Title: Rattus norvegicus Erh – Enhancer of rudimentary homolog

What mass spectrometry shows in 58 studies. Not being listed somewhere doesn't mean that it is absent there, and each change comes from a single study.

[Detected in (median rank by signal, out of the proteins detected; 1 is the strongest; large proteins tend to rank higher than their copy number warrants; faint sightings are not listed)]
bone marrow mesenchymal stromal cells	no. 270 of 7300 (1 study)
ependymal cells	no. 230 of 1100 (1 study)
thymus	no. 460 of 3800 (1 study)
testis	no. 590 of 4400 (2 studies, 390 to 790)
astrocytes	no. 600 of 3700 (1 study)
cerebral cortex	no. 640 of 3900 (1 study)
cortical neurons	no. 770 of 4700 (1 study)
kidney tubules	no. 900 of 5900 (1 study)
lung	no. 1100 of 7600 (2 studies, 790 to 1400)
RCS cells	no. 770 of 3400 (1 study)
glomerulus	no. 1000 of 6200 (1 study)
PC12 cells	no. 830 of 3700 (2 studies, 560 to 1100)
oligodendrocyte precursor cells	no. 850 of 3400 (1 study)
colon	no. 680 of 1800 (1 study)
nucleus accumbens	no. 1600 of 5900 (2 studies, 1400 to 1800)
heart	no. 1500 of 4500 (6 studies, 680 to 2700)
atrial cardiomyocytes	no. 1500 of 4400 (1 study)
visual cortex	no. 1000 of 1900 (1 study)
neurointermediate lobe of pituitary	no. 2100 of 7400 (2 studies, 1800 to 2500)
brain	no. 1600 of 3900 (3 studies, 950 to 2500)
frontal cortex	no. 1900 of 5800 (2 studies, 1400 to 2400)
kidney	no. 2000 of 6200 (4 studies, 1500 to 2700)
spermatocytes	no. 1700 of 4300 (1 study)
skeletal muscle	no. 1500 of 3400 (1 study)
neocortex	no. 1500 of 3300 (1 study)
spermatids	no. 1700 of 4200 (1 study)
R28 cells	no. 1800 of 4200 (1 study)
primitive heart tube	no. 2400 of 7100 (1 study)
cardiomyocytes	no. 2000 of 4000 (3 studies, 290 to 2300)
hippocampus	no. 2200 of 4800 (7 studies, 750 to 3200)
heart left ventricle	no. 1800 of 3300 (3 studies, 880 to 2000)
medial prefrontal cortex	no. 2200 of 4500 (1 study)
medial amygdala	no. 2200 of 4500 (1 study)
Sertoli cells	no. 2200 of 4400 (1 study)
right atrium	no. 2800 of 5700 (1 study)
right ventricle	no. 2700 of 5300 (1 study)
heart primordium	no. 3400 of 7200 (1 study)
submandibular gland	no. 2800 of 4700 (1 study)
cultured neuronal cells	no. 3300 of 6300 (1 study)
INS-1E cells	no. 3300 of 6300 (2 studies, 1000 to 5600)
trigeminal ganglion	no. 2900 of 4800 (1 study)
left atrium	no. 3500 of 5600 (1 study)
INS-1 cells	no. 3400 of 5000 (1 study)
left ventricle	no. 3700 of 5400 (1 study)
spinal cord	no. 4300 of 6700 (2 studies, 4300 to 4400)

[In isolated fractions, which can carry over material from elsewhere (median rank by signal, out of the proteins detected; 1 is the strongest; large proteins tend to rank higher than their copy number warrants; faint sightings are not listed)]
INS-1E cells, nucleus	no. 900 of 9300 (1 study)
liver, microsomes	no. 1200 of 5400 (1 study)

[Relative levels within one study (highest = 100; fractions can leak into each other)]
testis 100, lung 46, kidney 23, skeletal muscle 19
fractions of INS-1E cells: nucleus 100, whole 4, membranes 2

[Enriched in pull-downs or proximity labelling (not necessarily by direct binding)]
AKAP2 immunoprecipitation vs control IgG — anti-AKAP2 immunoprecipitations from primary rat cardiac fibroblasts — quantified only in AKAP2 IP (n=3)

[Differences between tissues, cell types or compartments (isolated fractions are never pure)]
membrane fraction vs total lysate — Rattus norvegicus INS-1E cells — 3x lower (n=3)
nucleus vs total lysate — Rattus norvegicus INS-1E cells — 23x higher (n=3)
lung vs kidney — Rattus norvegicus — 1.8x higher (n=4)
testis vs kidney — Rattus norvegicus — 4.3x higher (n=4)
testis vs liver — Rattus norvegicus — 3x higher (n=3)